== Oryza sativa Uncharacterized protein (OsJ_07384) ==

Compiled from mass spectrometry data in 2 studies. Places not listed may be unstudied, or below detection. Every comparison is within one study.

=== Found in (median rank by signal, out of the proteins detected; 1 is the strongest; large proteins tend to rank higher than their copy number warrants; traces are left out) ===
• leaf — rank 1400 of 7700 (2 studies, 1300 to 1400)
• seed — rank 2800 of 6000 (1 study)

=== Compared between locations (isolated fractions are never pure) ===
• seed vs leaf, in Oryza sativa: 2.7-fold lower (n=3)